== Mus musculus Washc4 (WASH complex subunit 4) [Q3UMB9] ==

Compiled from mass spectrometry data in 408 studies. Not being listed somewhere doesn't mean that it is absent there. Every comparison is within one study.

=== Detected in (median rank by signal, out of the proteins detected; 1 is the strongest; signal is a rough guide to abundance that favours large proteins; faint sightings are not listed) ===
Hoxb8-derived neutrophils: rank 84 of 3900 (1 study)
Hoxb8 progenitor cells: rank 130 of 4800 (1 study)
circle of Willis: rank 420 of 4000 (1 study)
ML-1 cells: rank 590 of 7000 (1 study)
B cells: rank 690 of 6800 (2 studies, 48 to 1300)
spinal cord macrophages: rank 790 of 8400 (1 study)
cortical astrocytes: rank 720 of 6500 (1 study)
N9 microglia: rank 810 of 6300 (1 study)
NSC-34 cells: rank 860 of 6300 (1 study)
preosteoclasts: rank 810 of 5600 (1 study)
B16-F10 cells: rank 950 of 7400 (1 study)
Hepa 1-6 cells: rank 1200 of 7800 (1 study)
B16 cells: rank 1100 of 5600 (1 study)
liver sinusoidal endothelial cells: rank 1200 of 6500 (1 study)
primary neurons: rank 1400 of 9200 (1 study)
immortalized macrophages: rank 1100 of 4900 (1 study)
visceral adipose tissue: rank 1400 of 8700 (1 study)
subcutaneous adipose tissue: rank 1500 of 8700 (1 study)
liver endothelial cells: rank 1100 of 4100 (1 study)
bone marrow-derived macrophages: rank 1300 of 5600 (10 studies, middle half 1100 to 2100)
mini-oocytes: rank 1400 of 6000 (1 study)
bone marrow inflammatory monocytes: rank 1500 of 6700 (1 study)
LLC cells: rank 1400 of 5500 (1 study)
alveolar macrophages: rank 1300 of 4000 (1 study)
thalamus: rank 1900 of 8800 (1 study)
marginal zone B cells: rank 1400 of 4900 (1 study)
splenic marginal zone B cells: rank 1400 of 4900 (1 study)
glomeruli: rank 2000 of 9700 (1 study)
lung fibroblasts: rank 1800 of 7100 (1 study)
MH22a cells: rank 1700 of 6300 (1 study)
iKras PDAC cells: rank 1500 of 5100 (1 study)
podocytes: rank 1900 of 7400 (1 study)
dorsal root ganglion: rank 2000 of 7900 (3 studies, 1200 to 2700)
late 2-cell embryo: rank 1600 of 5200 (2 studies, 510 to 2800)
Th2 cells: rank 1900 of 7200 (2 studies, 1900 to 2000)
ovary: rank 1900 of 6900 (2 studies, 1300 to 2600)
late 1-cell embryo: rank 1700 of 5200 (2 studies, 530 to 2900)
MII oocytes: rank 1700 of 5200 (2 studies, 760 to 2700)
immortalized bone marrow-derived macrophages: rank 1700 of 5100 (3 studies, 1700 to 2300)
forebrain: rank 2100 of 7600 (1 study)
gastruloids: rank 1700 of 5000 (1 study)
activated B cells: rank 2100 of 7800 (2 studies, 1700 to 2600)
bone marrow: rank 2100 of 7600 (2 studies, 980 to 3300)
pericytes: rank 1800 of 5000 (1 study)
lymph node T cells: rank 2100 of 7000 (1 study)
pancreatic cancer cells: rank 2200 of 7100 (1 study)
NIH-3T3 cells: rank 2000 of 5800 (4 studies, 1100 to 3200)
astrocytes: rank 2200 of 6800 (2 studies, 1800 to 2500)
spleen B cells: rank 2000 of 5900 (2 studies, 1900 to 2200)
spinal cord neural stem cells: rank 2000 of 5400 (1 study)
fibroblasts: rank 2100 of 6400 (2 studies, 1700 to 2600)
C2C12 cells: rank 2100 of 6100 (2 studies)
spinal cord stem cell cultures: rank 1900 of 4900 (1 study)
tenocytes: rank 2100 of 6200 (1 study)
sperm: rank 1800 of 4600 (2 studies, 1100 to 2600)
diaphragm: rank 2200 of 6100 (1 study)
naive CD4+ T cells: rank 1800 of 4200 (2 studies, 1400 to 2200)
skin fibroblasts: rank 2000 of 5400 (1 study)
MutuDC cells: rank 2300 of 6400 (1 study)
kidney tubules: rank 2200 of 6100 (2 studies, 2000 to 2400)
midbrain: rank 2000 of 5100 (1 study)
cultured microglia: rank 2400 of 7000 (1 study)
striatum: rank 2400 of 7200 (4 studies, 2200 to 4300)
microglia: rank 2100 of 5600 (10 studies, middle half 1400 to 3100)
cancer-associated fibroblasts: rank 2100 of 5500 (1 study)
embryonic fibroblasts: rank 2300 of 6400 (21 studies, middle half 1800 to 2600)
LM3 cells: rank 2200 of 5800 (1 study)
blood myeloid cells: rank 2300 of 6000 (1 study)
full-grown oocytes: rank 1900 of 4200 (1 study)
lens fiber cells: rank 1400 of 2400 (1 study)
Hoxb8-derived macrophages: rank 2100 of 5100 (2 studies)
epididymal white adipose tissue: rank 2500 of 6700 (2 studies, 2200 to 2700)
peritoneal macrophages: rank 2500 of 6800 (1 study)
IMG microglial cells: rank 2700 of 7700 (2 studies, 2600 to 2800)
macrophages: rank 2300 of 5500 (2 studies, 1400 to 3100)
kidney: rank 2300 of 5900 (17 studies, middle half 1800 to 2700)
colon epithelial cells: rank 2400 of 6200 (2 studies, 2000 to 2900)
embryo head: rank 2700 of 7400 (1 study)
activated CD4+ T cells: rank 2100 of 4600 (2 studies, 1900 to 2300)
cardiac endothelial cells: rank 1500 of 2100 (1 study)
activated splenocytes: rank 2200 of 5000 (1 study)
brain: rank 2500 of 6000 (28 studies, middle half 2000 to 3000)
primary myoblasts: rank 2500 of 6000 (1 study)
thymus: rank 2900 of 7900 (2 studies, 2300 to 3400)
AML cells: rank 2400 of 5600 (1 study)
pluripotent stem cells: rank 2700 of 7000 (1 study)
γδT17 cells: rank 2500 of 6100 (1 study)
jejunum: rank 2900 of 7600 (2 studies, 1100 to 4600)
spleen: rank 2900 of 7800 (8 studies, middle half 2600 to 3200)
Neuro-2a cells: rank 2900 of 7200 (2 studies, 2800 to 3000)
lung neutrophils: rank 2200 of 4200 (1 study)
nucleus pulposus: rank 2200 of 4300 (1 study)
cortical neurons (Mus musculus with West Nile virus): rank 2400 of 4800 (1 study)
hypothalamus: rank 2700 of 6300 (5 studies, 930 to 3200)
hepatocytes: rank 2900 of 7100 (2 studies, 2400 to 3400)
pancreatic islets: rank 2900 of 7200 (4 studies, 2400 to 3800)
bone marrow-derived dendritic cells (Mus musculus with Murine coronavirus): rank 1700 of 2600 (1 study)
E0771 cells: rank 2700 of 6000 (1 study)
kidney glomerulus: rank 3300 of 8800 (1 study)
pancreas: rank 3000 of 7400 (2 studies, 2900 to 3200)
brain endothelial cells: rank 2600 of 5500 (3 studies, 180 to 3000)
liver: rank 2700 of 5700 (50 studies, middle half 2100 to 3200)
naive CD8+ T cells: rank 2400 of 4700 (2 studies)
lens: rank 2000 of 3100 (2 studies, 1700 to 2200)
cerebral cortex: rank 2900 of 6500 (8 studies, middle half 2500 to 3300)
embryonic stem cells: rank 2700 of 5600 (17 studies, middle half 2400 to 3000)
thoracic aorta: rank 3200 of 7900 (1 study)
nucleus accumbens: rank 2600 of 5400 (1 study)
heart left ventricle: rank 2600 of 5100 (2 studies, 2300 to 2800)
CD4+ T cells: rank 3000 of 7100 (6 studies, 1400 to 4200)
J774A.1 cells: rank 2800 of 5900 (1 study)
hippocampal neurons: rank 3100 of 7300 (2 studies)
blastocyst: rank 2600 of 5100 (2 studies, 2400 to 2800)
lung tumor: rank 2700 of 5500 (1 study)
embryo: rank 2800 of 5700 (1 study)
bone marrow neutrophils: rank 2300 of 4000 (3 studies, 1700 to 2800)
bone marrow-derived dendritic cells: rank 2000 of 2900 (2 studies, 1700 to 2200)
reprogrammed hepatocytes: rank 2300 of 3800 (1 study)
RAW264.7 cells: rank 2700 of 5300 (3 studies, 2100 to 2700)
calvarial osteoblasts: rank 2600 of 4800 (1 study)
retina: rank 2900 of 6100 (3 studies, 2300 to 3600)
Ba/F3 cells: rank 2700 of 5300 (2 studies, 2300 to 3100)
corpus callosum: rank 2700 of 5100 (2 studies, 1700 to 3600)
MEF cells: rank 2700 of 5100 (1 study)
CD8+ T cells: rank 3100 of 6800 (10 studies, middle half 2400 to 3600)
neural stem cells: rank 3000 of 6500 (2 studies, 2400 to 3700)
glomerular endothelial cells: rank 2400 of 4000 (1 study)
bEnd.3 cells: rank 2800 of 5300 (2 studies, 2500 to 3100)
cortical neurons: rank 3000 of 6000 (5 studies, 2200 to 3500)
glomerulus: rank 2500 of 4200 (3 studies, 2200 to 3600)
splenic red pulp macrophages: rank 3100 of 6400 (1 study)
MIN6 cells: rank 2900 of 5600 (2 studies, 1700 to 4100)
skeletal muscle: rank 3100 of 6600 (2 studies, 2800 to 3400)
sciatic nerve: rank 3200 of 7000 (3 studies, 2600 to 3400)
Paneth cells (Mus musculus with Salmonella enterica): rank 2600 of 4600 (1 study)
testis: rank 3600 of 8400 (3 studies, 1700 to 4600)
Paneth cells: rank 2600 of 4600 (1 study)
BV-2 cells: rank 3100 of 6100 (4 studies, 1700 to 3400)
KPK cells: rank 2400 of 3700 (1 study)
blood progenitor cells: rank 3600 of 8300 (1 study)
hippocampus: rank 2900 of 5500 (21 studies, middle half 2600 to 3500)
head: rank 3000 of 5800 (1 study)
subcutaneous white adipose tissue: rank 3300 of 7100 (2 studies, 2600 to 4100)
hepatoma cells: rank 3700 of 8600 (1 study)
dentate gyrus granule cell layer: rank 2400 of 3700 (1 study)
prefrontal cortex: rank 3000 of 5600 (4 studies, 2400 to 3500)
colon: rank 3600 of 8200 (4 studies, 2100 to 4400)
anterior presomitic mesoderm: rank 3500 of 7500 (1 study)
cardiac outflow tract: rank 3200 of 6200 (1 study)
brown adipose tissue: rank 3200 of 6100 (3 studies, 2300 to 3900)
cortical GFP-negative cells: rank 2800 of 4700 (1 study)
distal colon: rank 3100 of 6000 (1 study)
ileum: rank 3200 of 6100 (1 study)
cytotoxic T cells: rank 3300 of 6600 (5 studies, 3200 to 3700)
gonadal white adipocytes: rank 3600 of 7600 (1 study)
C2C12 myotubes: rank 3000 of 5300 (2 studies, 2500 to 3600)
oocytes: rank 2900 of 4700 (2 studies, 2500 to 3300)
back skin: rank 2500 of 3600 (1 study)
T cells: rank 3400 of 6800 (2 studies, 2900 to 4000)
heart: rank 3000 of 5300 (6 studies, 1100 to 4800)
cortico-hippocampal neurons: rank 2600 of 3800 (1 study)
paw skin: rank 3500 of 6900 (2 studies, 3000 to 4100)
lung: rank 3400 of 6500 (12 studies, middle half 2800 to 3500)
BMA3.1A7 cells: rank 3200 of 5500 (1 study)
liver-recruited macrophages: rank 2900 of 4600 (1 study)
somites: rank 3700 of 7500 (1 study)
mast cells: rank 3500 of 6600 (1 study)
proximal colon: rank 3300 of 5900 (1 study)
spermatocytes: rank 3600 of 7000 (1 study)
cerebellum: rank 3500 of 6600 (5 studies, 2400 to 3700)
posterior presomitic mesoderm: rank 3700 of 7400 (1 study)
muscle stem cells: rank 3600 of 6900 (1 study)
quadriceps muscle: rank 2800 of 4000 (1 study)
spermatogonia: rank 3400 of 5900 (2 studies, 2800 to 4000)
bone marrow monocytes: rank 2900 of 4200 (1 study)
peritoneal mast cells: rank 3000 of 4700 (1 study)
CLU177 cells: rank 2900 of 4100 (1 study)
cardiomyocytes: rank 3400 of 5800 (2 studies, 3400 to 3500)
neocortex: rank 3300 of 5100 (1 study)
Th17 cells: rank 3600 of 6000 (1 study)
mIMCD-3 cells: rank 3300 of 5100 (2 studies, 2800 to 3800)
aorta: rank 3200 of 4800 (1 study)
peritoneal exudate cells: rank 3200 of 4700 (1 study)
small cell lung cancer cells: rank 3600 of 5700 (1 study)
stomach: rank 4200 of 7700 (3 studies, 3900 to 4400)
lung adenocarcinoma cells: rank 3700 of 5500 (1 study)
cortex: rank 4300 of 6700 (1 study)
large intestine: rank 4500 of 7300 (1 study)
hematopoietic progenitor cells: rank 4600 of 6600 (1 study)

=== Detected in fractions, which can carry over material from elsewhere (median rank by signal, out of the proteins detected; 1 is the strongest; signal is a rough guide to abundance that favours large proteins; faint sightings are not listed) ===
B16-F10 cells, protein aggregates: rank 100 of 1400 (1 study)
bone marrow-derived macrophages, phagosomes: rank 460 of 2100 (1 study)
primary myoblasts, cytoplasm: rank 630 of 3800 (1 study)
brain, extracellular vesicles: rank 800 of 3700 (1 study)
J774 macrophages, light membranes: rank 890 of 3100 (1 study)
MH-S cells, extracellular vesicles: rank 1100 of 4300 (1 study)
brain and spinal cord, myelin: rank 1200 of 4400 (1 study)
lung, extracellular vesicles: rank 1100 of 3600 (1 study)
embryonic stem cells, chromatin: rank 1700 of 7900 (1 study)
C2C12 cells, cytoplasm: rank 1900 of 6900 (1 study)
cerebral cortex, synaptoneurosomes: rank 2200 of 8600 (1 study)

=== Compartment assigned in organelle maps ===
plasma membrane (UniProt gives early endosome): cortical neurons, primary neurons

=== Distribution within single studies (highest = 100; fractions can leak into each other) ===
cultured microglia 100, BV-2 cells 72, microglia 49
heart 100, lung 54, spleen 49, bone marrow 44, down to small intestine 19
dorsal spinal cord 100, dorsal root ganglion 100, sciatic nerve 73, paw skin 48
fractions of neural stem cells: cytosol 100, whole 84, nucleus 37
fractions of 4T1 cells: blebbisomes 100, large extracellular vesicles 97, 2800 g pellet 57, small extracellular vesicles 55, down to motile vesicles 42

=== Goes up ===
rapamycin vs no rapamycin, both with anti-IgM + anti-CD40 + IL-4, in primary B cells from mouse lymph nodes, activated in culture: 28× (n=3)
Compound 27 Elovl1 inhibitor (7 days) vs vehicle, in membrane fraction of bone marrow cells from INR leukemic mice co-cultured with bone marrow endothelial cells: 2.4× (n=3)
8 weeks high-fat diet vs 8 weeks regular chow, in epididymal visceral white adipose tissue of mice: 18× (n=5)
4 weeks high-fat diet then 4 weeks chow vs 8 weeks regular chow, in epididymal visceral white adipose tissue of mice: 8.6× (n=5)
day 4 neutrophils vs day 0 progenitors, control cells, in neutrophils differentiated from mouse Hoxb8 cells for 4 days vs mouse Hoxb8 cell-derived progenitors, before differentiation: 2× (n=3)
4F mini-oocytes (day 21) vs in vivo fully grown oocytes, in oocyte-like cells (mini-oocytes) induced in culture from mouse embryonic stem cells vs fully grown oocytes collected from ovaries of mice: 2.1× (n=3)
8F mini-oocytes (day 21) vs in vivo fully grown oocytes, in oocyte-like cells (mini-oocytes) induced in culture from mouse embryonic stem cells vs fully grown oocytes collected from ovaries of mice: 2.7× (n=3)
valinomycin vs vehicle, in mouse NIH-3T3 fibroblasts: quantified only in Valinomycin (n=3)
beta-cell Vps41 knockout vs floxed control, in pancreatic islets of female mice: 1.6× (n=3)
high-fat diet vs control diet, in visceral white adipose tissue of adult male C57BL/6 mice: 2.1× (n=6)

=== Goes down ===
activated vs naive, in primary B cells from mouse lymph nodes: 1.9× (n=3)
anti-IgM (40 h) vs naive, in B cells purified from lymph nodes of adult C57BL/6 mice: 2.5× (n=3)
anti-IgM + anti-CD40 (40 h) vs naive, in B cells purified from lymph nodes of adult C57BL/6 mice: 2.6× (n=3)
anti-IgM + anti-CD40 + IL-4 (40 h) vs naive, in B cells purified from lymph nodes of adult C57BL/6 mice: 2.2× (n=3)
anti-IgM + IL-4 (40 h) vs naive, in B cells purified from lymph nodes of adult C57BL/6 mice: 1.9× (n=3)
IL-4 vs untreated, in cultured primary mouse mast cells: 1.6× (n=4)
cycloheximide vs control, in mouse NIH/3T3 fibroblasts: 1.6× (n=4)

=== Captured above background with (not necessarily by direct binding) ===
BMAL1 pull-down vs IgG control, ZT4, in chromatin immunoprecipitates from formaldehyde-crosslinked lung of C57BL/6N mice: 2.9× (n=3)
Anxa1-Cre APEX2 pull-down vs Cre-negative control, Lrrk2 G2019S vehicle, in streptavidin pull-downs of APEX2-biotinylated proteins from the striatum of adult mice with Anxa1-Cre-targeted dopamine axons: 260× (n=3)

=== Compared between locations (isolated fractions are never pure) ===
MoVes vs large EVs, in extracellular vesicles from mouse 4T1 breast cancer cells: 2.5× lower (n=3)
GFP-positive interneurons vs GFP-negative cells, both sham, in Mus musculus: 13× higher (n=6)
kidney vs brain, in Mus musculus: 1.6× lower (n=2)
liver vs brain, in Mus musculus: 1.6× lower (n=2)
mesangial cells vs endothelial cells, in Mus musculus: 1.7× lower (n=5)
nucleus vs whole cell input, in mouse neural stem cells: 2.2× lower (n=4)
nucleus vs cytosol, in mouse neural stem cells: 2.8× lower (n=4)
pDC vs cDC1, in Mus musculus: 1.6× higher (n=4)

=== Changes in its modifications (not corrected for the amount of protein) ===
S7 phosphorylation (Q3UMB9): 4OHT induction of cRAF-ErT2 (2 h) vs non-induced, both with DMSO, in Erk1-knockout, Erk2-null mouse embryonic stem cells expressing analogue-sensitive Erk2 Q103A and inducible cRAF-ErT2: 3.6× higher (n=3)
S7 phosphorylation (Q3UMB9): 1-NM-PP1 vs DMSO pretreatment, both with 4OHT induction, in Erk1-knockout, Erk2-null mouse embryonic stem cells expressing analogue-sensitive Erk2 Q103A and inducible cRAF-ErT2: 2.8× lower (n=3)